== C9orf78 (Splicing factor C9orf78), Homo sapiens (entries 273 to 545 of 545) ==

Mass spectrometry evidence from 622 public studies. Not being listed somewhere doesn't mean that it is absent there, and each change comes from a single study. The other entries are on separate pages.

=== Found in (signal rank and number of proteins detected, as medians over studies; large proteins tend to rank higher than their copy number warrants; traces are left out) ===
MRC-5 cells | rank 2400 of 3500 (1 study)
Caco-2 cells | rank 3100 of 6000 (4 studies, 2800 to 4100)
HPAC cells | rank 3100 of 6100 (1 study)
RD cells | rank 3500 of 7700 (2 studies, 2300 to 4700)
PEO1 cells | rank 3200 of 6300 (1 study)
LP-1 cells | rank 3600 of 8100 (1 study)
pancreatic neuroendocrine neoplasm | rank 3400 of 7000 (1 study)
LPS141 cells | rank 3300 of 6600 (1 study)
U-87 MG cells | rank 3600 of 7900 (2 studies, 3200 to 4000)
T47D cells | rank 3100 of 5700 (4 studies, 2500 to 3400)
A549 cells (Homo sapiens with Human adenovirus C serotype 5) | rank 3100 of 5600 (1 study)
liver | rank 3300 of 6600 (2 studies, 2100 to 4500)
Calu-3 cells (Homo sapiens with Severe acute respiratory syndrome coronavirus 2) | rank 3600 of 7400 (3 studies, 2500 to 5200)
ME-1 cells | rank 3100 of 5800 (1 study)
CD4+CCR6+ T cells | rank 2900 of 5000 (1 study)
iPSC-derived myoblasts | rank 3200 of 5700 (1 study)
A2780 cells | rank 3700 of 7600 (2 studies, 3100 to 4200)
vertebra bone marrow | rank 3100 of 5400 (1 study)
cancer-associated fibroblasts | rank 3400 of 6400 (1 study)
CD8+ CAR-T cells | rank 3400 of 6400 (1 study)
SCC13 cells | rank 2800 of 4400 (1 study)
osteoblasts | rank 3600 of 7100 (1 study)
MCF10A cells | rank 3600 of 7300 (4 studies, 3300 to 5500)
LS180 cells | rank 4400 of 11000 (1 study)
OE33 cells | rank 3100 of 5500 (1 study)
mesenchymal stem cells | rank 3600 of 7200 (2 studies, 3300 to 3900)
DKFZ-BT66 cells | rank 3200 of 5700 (1 study)
MFM223 and MDA-MB-231 cells | rank 3600 of 6900 (1 study)
MEG-01 cells | rank 3700 of 7300 (2 studies, 3400 to 4000)
exocrine pancreas | rank 3500 of 6700 (1 study)
HEK293A cells | rank 2900 of 4400 (1 study)
peripheral blood leukemia cells | rank 3300 of 5600 (3 studies, 2200 to 3600)
cerebral organoids | rank 3800 of 7500 (3 studies, 3600 to 3900)
glioblastoma cells | rank 4000 of 8700 (2 studies, 3700 to 4400)
fibroblasts (Homo sapiens with Murine respirovirus) | rank 3700 of 7300 (1 study)
HPNE cells | rank 3100 of 4900 (1 study)
tumor pericytes | rank 3300 of 5600 (1 study)
SK-MEL-28 cells | rank 4600 of 11000 (1 study)
A549-hACE2 cells | rank 3600 of 6700 (1 study)
colorectal tumor | rank 4400 of 10000 (1 study)
HFFF-TERT fibroblasts (Homo sapiens with Human betaherpesvirus 5) | rank 3900 of 7800 (1 study)
A549-hACE2 cells (Homo sapiens with Severe acute respiratory syndrome coronavirus 2) | rank 3600 of 6700 (1 study)
NCI-H1568 cells | rank 3700 of 7200 (1 study)
EA.hy926 cells | rank 3900 of 7900 (2 studies, 3100 to 4700)
vertebra | rank 3300 of 5700 (1 study)
ERα-CALUX cells | rank 3000 of 4700 (1 study)
Caco-2 cells (Homo sapiens with Severe acute respiratory syndrome coronavirus 2) | rank 3200 of 5200 (3 studies, 2400 to 3200)
fibroblasts | rank 3800 of 7300 (3 studies, 3500 to 4600)
HPAF-II cells | rank 3100 of 4900 (1 study)
KYSE-270 cells | rank 4100 of 8300 (1 study)
pericytes (Homo sapiens with Severe acute respiratory syndrome coronavirus 2) | rank 3600 of 6500 (1 study)
adrenal gland | rank 3600 of 6300 (1 study)
CD4+ T cells | rank 4000 of 7700 (2 studies, 2600 to 5300)
metastatic pancreatic ductal adenocarcinoma tumor | rank 3800 of 7000 (1 study)
Ewing sarcoma xenograft tumors (Homo sapiens with Mus musculus) | rank 3400 of 5600 (1 study)
iPSC-derived cardiomyocytes | rank 4800 of 11000 (1 study)
KURAMOCHI cells | rank 3300 of 5100 (1 study)
AGS cells | rank 3300 of 5300 (3 studies, 3100 to 4800)
PNT1A cells | rank 3400 of 5300 (1 study)
iPSC-derived astrocytes (Homo sapiens with JC polyomavirus) | rank 4100 of 7600 (1 study)
IGROV1 cells | rank 3400 of 5200 (1 study)
colon organoids | rank 4000 of 7500 (1 study)
pericytes (Homo sapiens with Human immunodeficiency virus 1 with Severe acute respiratory syndrome coronavirus 2) | rank 3800 of 6500 (1 study)
BT-20 cells | rank 4200 of 8100 (1 study)
N/TERT keratinocytes | rank 3200 of 4700 (1 study)
UM-UC-3 cells | rank 3400 of 5200 (1 study)
NCI-H292 cells | rank 3600 of 6000 (1 study)
ES-2 cells | rank 3300 of 4800 (1 study)
luminal progenitor cells | rank 3600 of 5800 (1 study)
BT-474 cells | rank 4200 of 7700 (2 studies, 3300 to 5000)
breast | rank 3600 of 5900 (1 study)
soleus muscle | rank 3600 of 5800 (1 study)
iPSC-derived microglia | rank 3800 of 6500 (1 study)
lung | rank 4700 of 9800 (2 studies, 4300 to 5200)
cortical organoids | rank 3400 of 4900 (1 study)
HFFF2 cells (Homo sapiens with Human betaherpesvirus 5) | rank 4000 of 6800 (1 study)
induced neurons | rank 3900 of 6700 (2 studies, 2900 to 5000)
NIH:OVCAR-3 cells | rank 3400 of 4900 (1 study)
liver sinusoidal endothelial cells | rank 4100 of 6800 (1 study)
A549 cells (Homo sapiens with Influenza B virus) | rank 3600 of 5300 (1 study)
midbrain organoids | rank 3900 of 6300 (1 study)
HUVEC | rank 4400 of 7900 (2 studies, 3600 to 5200)
pelvis | rank 3700 of 5400 (1 study)
Calu-3 cells | rank 4300 of 7400 (2 studies, 3600 to 5000)
pericytes | rank 4100 of 6500 (1 study)
EGI-1 cells | rank 3900 of 5800 (1 study)
LNCaP AI cells | rank 4200 of 6700 (1 study)
BJ-5ta cells | rank 4100 of 6400 (1 study)
VL-17A cells | rank 4100 of 6100 (1 study)
HMy2.C1R cells | rank 4600 of 7700 (1 study)
pancreas | rank 4200 of 6200 (1 study)
T24 cells | rank 4600 of 7700 (2 studies, 4000 to 5300)
ovarian tumor | rank 4800 of 8100 (2 studies, 4100 to 5600)
dermal fibroblasts | rank 4700 of 7500 (2 studies, 4500 to 4900)
SW1463 cells | rank 5000 of 8600 (1 study)
COR-L24 cells | rank 5000 of 8500 (1 study)
NCI-H660 cells | rank 5300 of 9500 (1 study)
valve interstitial cells | rank 4800 of 7600 (1 study)
urothelial cells | rank 4700 of 7500 (1 study)
lentoid bodies | rank 5100 of 8700 (1 study)
urothelial cells (Homo sapiens with BK polyomavirus) | rank 4800 of 7500 (1 study)
LS1034 cells | rank 4900 of 7900 (1 study)
renal proximal tubular epithelial cells (Homo sapiens with BK polyomavirus) | rank 4800 of 7500 (1 study)
medulloblastoma | rank 4800 of 7700 (2 studies, 4400 to 5300)
SU.86.86 cells | rank 4900 of 7900 (1 study)
Flp-In T-REx 293 cells | rank 5100 of 8300 (1 study)
SaOS-2 cells | rank 4700 of 7000 (1 study)
microglia | rank 4800 of 7200 (1 study)
renal proximal tubular epithelial cells | rank 4900 of 7500 (1 study)
kidney tubular epithelial cells | rank 5400 of 9200 (1 study)
ARPE-19 cells | rank 5200 of 8300 (1 study)
TT cells | rank 5200 of 8100 (1 study)
medulloblastoma tumor | rank 5300 of 8300 (1 study)
D283 Med cells | rank 5800 of 9600 (1 study)
endothelial colony forming cells | rank 5500 of 8300 (1 study)
brain endothelial cells | rank 5700 of 8500 (1 study)
aortic endothelial cells | rank 5800 of 8600 (1 study)
Mast97 cells | rank 5900 of 8700 (1 study)
MAST109 cells | rank 6100 of 8700 (1 study)

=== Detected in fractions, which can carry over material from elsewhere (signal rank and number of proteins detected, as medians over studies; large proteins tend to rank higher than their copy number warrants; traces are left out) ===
KE-37 cells, centrosomes | rank 180 of 3000 (1 study)
K562 cells, NP-40-soluble fraction | rank 750 of 5400 (1 study)
MDA-MB-231 cells, membranes | rank 730 of 4300 (1 study)
colorectal cancer cell lines, culture medium | rank 1100 of 4100 (1 study)
fibroblasts, cytosol (Homo sapiens with Murine respirovirus) | rank 1500 of 5900 (1 study)
fibroblasts, cytosol | rank 1600 of 6100 (1 study)

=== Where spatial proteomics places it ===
nucleus | NCI-H1568 cells, NCI-H1975 cells, NCI-H2009 cells, NCI-H727 cells, Flp-In 293 cells, U2OS cells, CFBE41o- cells

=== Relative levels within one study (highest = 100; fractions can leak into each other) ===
haematopoietic and lymphoid cancer cell lines 100, autonomic ganglia cancer cell lines 54, large intestine cancer cell lines 50, stomach cancer cell lines 48, down to biliary tract cancer cell lines 23
induced pluripotent stem cells 100, embryoid bodies 98, foreskin fibroblasts 57
RKO cells 100, HT-29 cells 43, induced pluripotent stem cells 34
U-937 cells 100, UT-7 cells 90, KG-1a cells 69, PLB-985 cells 69, down to ME-1 cells 17
G-361 cells 100, A375 cells 93, RPMI-7951 cells 61, SK-MEL-3 cells 54, down to SK-MEL-1 cells 29
CCRF-HSB-2 cells 100, Jurkat cells 83, COG-LL-332h cells 80, A3 cells 77, down to COG-LL-356h cells 26
Jurkat cells 100, SK-N-AS cells 37, HEK293T cells 34, CAL-33 cells 27
HCT116 cells 100, HEK293T cells 95, U2OS cells 91, RPE1 cells 56
Huh7 cells 100, HuH-6 cells 92, HuH-1 cells 92, Hep3B cells 71, down to SNU-387 cells 32
Jurkat cells 100, K562 cells 86, SK-MEL-147 cells 65, NCI-H1975 cells 61, down to A431 cells 25
PANC-1 cells 100, Panc 10.05 cells 36, SW1990 cells 35, AsPC-1 cells 31, down to HPAC cells 27
K562 cells 100, RKO cells 52, HEK293 cells 39, U2OS cells 39, down to LNCaP cells 5
Huh7 cells 100, Huh-6 cells 92, HuH-1 cells 92, Hep3B cells 71, down to SNU-387 cells 32
K562 cells 100, NOMO-1 cells 41, MOLM-16 cells 39

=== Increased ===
NS1 G184R vs NS1 G184 virus (F103/M106 background) — human A549 cells — 1.6x (n=6)
TGS1 knockdown vs control shRNA — human acute myeloid leukaemia cells — 1.7x (n=3)
bone marrow (immature) reticulocytes vs circulating reticulocytes — human bone marrow reticulocytes vs human circulating reticulocytes isolated from peripheral blood — 2.7x (n=4)
iPSC 201B7 vs parental dermal fibroblasts — human induced pluripotent stem cells 201B7 vs human dermal fibroblasts HDF1388 in culture — 2.2x (n=3)
chronic BRAF-inhibitor resistant vs parental, both DMSO-treated — human K029A melanoma cells — 1.5x (n=3)
large cell neuroendocrine carcinoma vs adenocarcinoma — early-stage non-small cell lung cancer tumours — 1.4x (n=10)
doxycycline-induced expanded PABPN1 (Ala16) vs vehicle — cytosolic fraction of human MB135 myoblasts with inducible PABPN1 Ala16 — 1.6x (n=3)
co-culture with neural progenitor cells vs spheroids alone — human MCF-7 breast cancer cells FACS-sorted from 3D spheroids — 1.3x (n=4)
P3H1 siRNA vs control siRNA — human PANC-1 pancreatic cancer cells — 2.2x (n=3)
5 uM brequinar (7 days) vs DMSO — human PaTu-8902 pancreatic cancer cells — 1.5x (n=3)
long-term zinc treatment vs untreated — human PC-3 prostate cancer cells — quantified only in PC-3 zinc (n=3)
10 µM TCBPA vs DMSO (8 days) — in vitro differentiated human SGBS adipocytes — 1.5x (n=4)
MZ1-resistant vs parental — human SUM159 breast cancer cells — 1.6x (n=4)

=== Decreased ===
6 Gy irradiation (48 h) vs untreated, in PBRM1 knockout cells — human 1BR3-hTERT immortalized fibroblasts — 2.1x (n=2)
EBV infection (14 days) vs uninfected — primary B cells isolated from human peripheral blood and cultured — 1.6x (n=3)
EBV infection (28 days) vs uninfected — primary B cells isolated from human peripheral blood and cultured — 1.7x (n=3)
WEHI-092 (10 µM, 6 h) vs DMSO — human DLD-1 colorectal cancer cells — 1.7x (n=5)
WEHI-092 (6 h) vs DMSO — human DLD-1 colorectal adenocarcinoma cells — 1.7x (n=5)
HSV-1 infection 48 h vs 0 h — human gingival fibroblasts cultured in vitro — 1.5x (n=3)
YRDC knockdown vs control knockdown, both in high threonine medium — human GSC456 glioblastoma stem cells — 1.3x (n=4)
gefitinib-resistant HCC827/GR vs parental HCC827 — human HCC827 lung adenocarcinoma cells — 1.6x (n=3)
ATP5MG-tFT expression vs no fusion protein — human HEK293 Flp-In T-REx cells — quantified only in no fusion (n=4)
MG132 vs DMSO in complete medium — human HEK293T cells — 1.6x (n=4)
MG132 vs DMSO in cysteine-free medium — human HEK293T cells — 1.6x (n=4)
PHD2 and GSTP1 double knockout vs control — human HT29 colorectal cancer cells — 1.6x (n=3)
day 7 vs day 0 of differentiation — human imBMEP-A immortalized bone marrow erythroid progenitor cells — 2.1x (n=8)
replicative senescent vs proliferative, both ATP-supplemented — NP-40-soluble fraction of human IMR90 lung fibroblasts — 1.8x (n=4)
replicative senescent vs proliferative — total lysate of human IMR90 lung fibroblasts — 2x (n=4)
Inflachromene (5 days) vs untreated — proliferative early-passage human IMR90 lung fibroblasts — 1.6x (n=3)
serum starvation (0.01% FBS, 1 day) vs complete medium — proliferative early-passage human IMR90 lung fibroblasts — 1.8x (n=3)
induced hepatocytes vs iPSCs, both control — induced hepatocytes differentiated from human iPSCs in culture vs human induced pluripotent stem cells — 3x (n=5)
Ngn2-induced neurons (18 days) vs hiPSCs — human hiPSC-derived Ngn2-induced neurons vs human hiPSCs — 16x (n=2)
day 4 vs day 0 of neuronal differentiation — H9 human embryonic stem cells differentiating into induced neurons by NGN2 induction — 1.3x (n=2)
day 6 vs day 0 of neuronal differentiation — H9 human embryonic stem cells differentiating into induced neurons by NGN2 induction — 1.4x (n=2)
day 8 vs day 0 of neuronal differentiation — H9 human embryonic stem cells differentiating into induced neurons by NGN2 induction — 1.5x (n=2)
day 10 vs day 0 of neuronal differentiation — H9 human embryonic stem cells differentiating into induced neurons by NGN2 induction — 1.5x (n=2); this study has 2 more such comparisons
day 7 of neuronal induction vs undifferentiated iPSCs — human iPSC-derived cells carrying doxycycline-inducible NGN2, cultured feeder-free — 1.9x (n=3)
day 14 of neuronal induction vs undifferentiated iPSCs — human iPSC-derived cells carrying doxycycline-inducible NGN2, cultured feeder-free — 1.7x (n=3)
day 60 vs day 5 of maturation, cTnC D65A mutant — human iPSC-derived cardiomyocytes — quantified only in D65A day 5 (n=3)
day 17 of differentiation vs day 0 — human induced pluripotent stem cells differentiated into keratinocytes in culture — 2x (n=5)
day 7 of neuronal differentiation vs undifferentiated iPSCs — human KOLF2.1J iPSCs differentiated into neurons in culture — 2.5x (n=5)
day 10 of neuronal differentiation vs undifferentiated iPSCs — human KOLF2.1J iPSCs differentiated into neurons in culture — 2.6x (n=5)
day 14 of neuronal differentiation vs undifferentiated iPSCs — human KOLF2.1J iPSCs differentiated into neurons in culture — 2.1x (n=5)
day 21 of neuronal differentiation vs undifferentiated iPSCs — human KOLF2.1J iPSCs differentiated into neurons in culture — 2.6x (n=5)
day 28 of neuronal differentiation vs undifferentiated iPSCs — human KOLF2.1J iPSCs differentiated into neurons in culture — 2.3x (n=5)
day 5 vs day 3 of doxycycline-induced NGN3 differentiation — human NGN3-inducible iPSC-derived neurons (NGN3m line) differentiated in culture — 1.6x (n=3)
day 4 of differentiation vs day 0 iPSCs — human Ff-I01 iPSCs differentiated into hepatocyte-like cells in 2D culture — 1.6x (n=2)
day 7 of differentiation vs day 0 iPSCs — human Ff-I01 iPSCs differentiated into hepatocyte-like cells in 2D culture — 1.4x (n=3)
day 9 of differentiation vs day 0 iPSCs — human Ff-I01 iPSCs differentiated into hepatocyte-like cells in 2D culture — 1.9x (n=3)
day 11 of differentiation vs day 0 iPSCs — human Ff-I01 iPSCs differentiated into hepatocyte-like cells in 2D culture — 2x (n=3); this study has 3 more such comparisons
PMA vs untreated, in SNORD91A-inactivated cells — human K562 cells with SNORD91A gene inactivated — 1.7x (n=4)
imatinib vs untreated in K562 — human K562 chronic myeloid leukemia cells and their imatinib-resistant derivative ImR — 1.4x (n=4)
differentiation day 1 (24 h) vs proliferating myoblasts (day -1) — immortalized human KM155C25 skeletal muscle satellite cells — 1.4x (n=3)
differentiation day 2 (48 h) vs proliferating myoblasts (day -1) — immortalized human KM155C25 skeletal muscle satellite cells — 1.3x (n=3)
differentiation day 3 (72 h) vs proliferating myoblasts (day -1) — immortalized human KM155C25 skeletal muscle satellite cells — 1.4x (n=3)
differentiation day 4 (96 h) vs proliferating myoblasts (day -1) — immortalized human KM155C25 skeletal muscle satellite cells — 1.4x (n=3)
LNCaP prostate cancer cells vs benign RWPE-1 cells, both in MEM — human LNCaP prostate cancer cells vs human RWPE-1 benign prostate epithelial cells — 1.6x (n=3)
compound T (48 h) vs DMSO — human LNCaP cells — 2.4x (n=3)
day 15 of differentiation vs day 0, wild type — human LUHMES cells differentiated towards neurons in culture — 3.9x (n=3)
palbociclib (7 days) vs DMSO, in serum-containing medium — human MDA-MB-231 breast cancer cells — 2.3x (n=2)
palbociclib (7 days) vs DMSO, serum-free medium for the last 24 h — human MDA-MB-231 breast cancer cells — 1.9x (n=3)
Plasmax vs DMEM culture medium — human MDA-MB-231BR breast cancer cells — quantified only in DMEM (n=3)
100 nM crenolanib vs DMSO control — human MOLM-14 acute myeloid leukemia cells — 1.4x (n=3)
crenolanib plus HPI-1 combination vs DMSO control — human MOLM-14 acute myeloid leukemia cells — 1.3x (n=3)
compound T (48 h) vs DMSO — human NCI-H660 cells — 1.5x (n=3)
doxycycline-induced CDS2 knockout vs DMSO vehicle — human OMM2.5 uveal melanoma cells expressing Cas9 with a doxycycline-inducible CDS2 sgRNA — 1.3x (n=3)
day 59 duct-like organoids vs day 13 pancreatic progenitors — pancreatic cells differentiated in vitro from human embryonic stem cell line HUES8 — 1.6x (n=3)
compound T (48 h) vs DMSO — human PC3 cells — 1.7x (n=3)
day 3 vs day 0 of neuronal induction, 2D culture — human ReNcell neural stem cells differentiated into neurons — 1.7x (n=2)
day 8 vs day 0 of neuronal induction, 2D culture — human ReNcell neural stem cells differentiated into neurons — 1.7x (n=2)
day 18 vs day 0 of neuronal induction, 2D culture — human ReNcell neural stem cells differentiated into neurons — 1.8x (n=2)
day 8 vs day 0 of neuronal induction, 3D culture — human ReNcell neural stem cells differentiated into neurons — 1.8x (n=2)
day 18 vs day 0 of neuronal induction, 3D culture — human ReNcell neural stem cells differentiated into neurons — 2.2x (n=2)
palbociclib 6 days vs 2 days — human RPE1 cells arrested in G1 with palbociclib — 1.4x (n=3)
palbociclib alone (enlarged) vs palbociclib plus Torin1 for 6 days — human RPE1 cells arrested in G1 with palbociclib — 1.4x (n=3)
enlarged cells vs contact-inhibited cells, both in palbociclib for 6 days — human RPE1 cells arrested in G1 with palbociclib — 1.4x (n=3)
FT671 vs DMSO, undifferentiated — human SH-SY5Y neuroblastoma cells — 1.8x (n=3)
retinoic acid in 10% FBS for 6 days vs undifferentiated — human SH-SY5Y neuroblastoma cells — 2.1x (n=3)
retinoic acid then retinoic acid plus TPA in 10% FBS for 6 days vs undifferentiated — human SH-SY5Y neuroblastoma cells — 2.2x (n=3)
retinoic acid in 3% FBS for 6 days vs undifferentiated — human SH-SY5Y neuroblastoma cells — 1.9x (n=3)
retinoic acid then retinoic acid plus TPA in 3% FBS for 6 days vs undifferentiated — human SH-SY5Y neuroblastoma cells — 1.9x (n=3)
differentiation for 10 days vs undifferentiated, wild type — human SH-SY5Y neuroblastoma cells — 2.1x (n=3)
hypoxia vs normoxia, both at pH 7.4 — human SW1222 colorectal cancer cells — 2.1x (n=3)
Semliki Forest virus infection vs mock — human THP-1 cells — 2.2x (n=4)
PMA-differentiated M0 macrophages vs undifferentiated THP-1 monocytes — PMA-differentiated human THP-1 macrophages vs human THP-1 cells — 2.2x (n=3)
DON vs untreated — human U1 promonocytic cells latently infected with HIV-1 — 1.5x (n=3)
DON plus prostratin vs untreated — human U1 promonocytic cells latently infected with HIV-1 — 1.5x (n=3)
temozolomide for 10 days vs untreated — human U251 glioblastoma cells under continuous temozolomide treatment — 1.5x (n=5)
DON vs untreated — human U937 promonocytic cells — 1.8x (n=3)
DON plus prostratin vs untreated — human U937 promonocytic cells — 1.7x (n=3)
aging vs control — human WI-38 fibroblast cells — 3.6x

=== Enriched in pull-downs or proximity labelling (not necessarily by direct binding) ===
BirA*-TLK2 pull-down vs BirA* alone — streptavidin pull-downs of biotinylated proteins from human AD-293 cells transiently expressing BirA* fusions, grown with biotin — 2.1x (n=9)
anti-IGF2BP3 pull-down vs control IgG, DMSO vehicle — anti-IGF2BP3 or control IgG immunoprecipitates from human HCT116 cells — 21x (n=3)
full-length RNPS1-TurboID vs NLS-TurboID control — streptavidin pull-downs of biotinylated proteins from human HEK293 Flp-In T-REx cells expressing FLAG-TurboID constructs — quantified only in RNPS1 full-length (n=4)
FLAG-POLR3B wild type pull-down vs empty FLAG vector, 11 h — anti-FLAG pull-downs from human HEK293 cells transfected with FLAG-tagged constructs — quantified only in WT 11 h (n=3)
EHMT2-BirA*Flag pull-down vs BirA*Flag alone — streptavidin pull-downs from human HEK293 cells — 6.7x (n=3)
BirA*Flag-tLT330 pull-down vs BirA*Flag alone — streptavidin pull-downs from human HEK293 cells — 3.1x (n=3)
organic solvent extraction of cross-linked nucleic acid-protein complexes vs total cell lysate — human 293T cells — 5.3x (n=3)
APEX2-lamin A fusion vs free APEX2 — streptavidin pull-downs of biotinylated proteins from live human HEK293T cells expressing APEX2 constructs — 2.2x (n=4)
VPS72 antibody IP vs GFP antibody IP — native mononucleosome chromatin immunoprecipitates from human HEK293T cells — quantified only in VPS72 IP (n=2)
MYB ChIP vs IgG ChIP, both DMSO-treated — ChIP pull-downs of crosslinked chromatin from human Jurkat cells — 2.4x (n=4)
MYB ChIP vs IgG ChIP, both dTAG-treated — ChIP pull-downs of crosslinked chromatin from human Jurkat cells — quantified only in dTAG MYB (n=4)
TRIM24 pull-down vs IgG — RIME pull-downs from human MCF-7 cells — quantified only in MCF-7 TRIM24 (n=4)
C/EBPα p42-BirA vs BirA alone — neutravidin pull-downs of biotinylated proteins from human NB4 cells expressing BirA ligase — 3.9x (n=8)
C/EBPα p30-BirA vs BirA alone — neutravidin pull-downs of biotinylated proteins from human NB4 cells expressing BirA ligase — 2.9x (n=4)
myc-BirA*-TLE3 proximity labelling vs myc-BirA* alone — streptavidin pull-downs from human U2OS cells expressing myc-BirA* constructs — quantified only in TLE3 bait (n=2)

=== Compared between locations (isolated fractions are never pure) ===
CAF secretome vs colorectal cancer cell secretome — Homo sapiens culture medium — 1.3x lower (n=9)
nucleus vs cytosol, resting cells — Homo sapiens CD4+ T cells — 1.7x lower (n=3)
membrane/organelle fraction vs cytosol, resting cells — Homo sapiens CD4+ T cells — 1.5x lower (n=3)
fibroblasts vs iPSCs — Homo sapiens — 1.8x lower (n=3)
foreskin fibroblasts vs H9 embryonic stem cells — Homo sapiens — 1.4x lower (n=3)
immortalized HCMEC/D3 cells vs primary HBMVEC — Homo sapiens — 1.6x higher (n=3)
nuclear fraction vs cytoplasmic fraction — Homo sapiens HEK293F cells — 3.1x higher (n=4)
HT-29 cells vs iPSCs — Homo sapiens — 1.3x higher (n=3)
nucleus vs whole cell input — human neural stem cells — 1.6x higher (n=4)
nucleus vs cytosol — human neural stem cells — 1.6x higher (n=4)
RKO cells vs iPSCs — Homo sapiens — 3x higher (n=3)

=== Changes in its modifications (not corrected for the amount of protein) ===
S15 phosphorylation (Q9NZ63): vvDD-IL2 vaccinia virus infection vs mock — human PANC-1 pancreatic carcinoma cells — 1.3x lower (n=4)
S15 phosphorylation (Q9NZ63): USP7 inhibitor (4 h) vs untreated — human retinal pigment epithelial cells — 1.3x lower (n=2)
S15 phosphorylation (Q9NZ63): okadaic acid vs untreated — human retinal pigment epithelial cells — 1.5x lower (n=3)
S15 phosphorylation (Q9NZ63): DYRK1B-SFB overexpression (doxycycline, 36 h) vs DYRK1B control line — human RPE1 epithelial cells — 1.5x lower (n=2)
S15 and/or S17 phosphorylation (Q9NZ63): differentiated adipocytes (solvent) vs preadipocytes — differentiated human SGBS adipocytes at day 12 vs human SGBS preadipocytes — 10x lower (n=4)
S17 phosphorylation (Q9NZ63): okadaic acid vs untreated — human retinal pigment epithelial cells — 1.4x lower (n=3)
S17 phosphorylation (Q9NZ63): DYRK1B-SFB overexpression (doxycycline, 36 h) vs DYRK1B control line — human RPE1 epithelial cells — 1.4x lower (n=2)
S24 phosphorylation (Q9NZ63): vvDD-IL2 vaccinia virus infection vs mock — human PANC-1 pancreatic carcinoma cells — 1.4x lower (n=4)
S24 phosphorylation (Q9NZ63): USP7 inhibitor (4 h) vs untreated — human retinal pigment epithelial cells — 1.5x lower (n=2)
S24 phosphorylation (Q9NZ63): okadaic acid vs untreated — human retinal pigment epithelial cells — 1.5x lower (n=3)
S261 phosphorylation (Q9NZ63): USP7 inhibitor (4 h) vs untreated — human retinal pigment epithelial cells — 1.4x lower (n=2)
S261 phosphorylation (Q9NZ63): okadaic acid vs untreated — human retinal pigment epithelial cells — 1.4x lower (n=3)
S261 phosphorylation (Q9NZ63): longdaysin (10 µM, 48 h) vs DMSO — human U2OS cells — 1.3x higher (n=3)
Y118 phosphotyrosine (Q9NZ63): pirtobrutinib vs DMSO in wild-type BTK cells — human TMD8 lymphoma cells expressing BTK — 2.5x lower (n=2)
Y118 phosphotyrosine (Q9NZ63): pirtobrutinib vs DMSO in BTK L528W cells — human TMD8 lymphoma cells expressing BTK — 3.1x lower (n=3)
Y147 phosphorylation (Q9NZ63): regorafenib, selumetinib, vemurafenib and GDC-0994 combination vs vehicle — human SW620 colorectal carcinoma cells — 1.6x higher (n=2)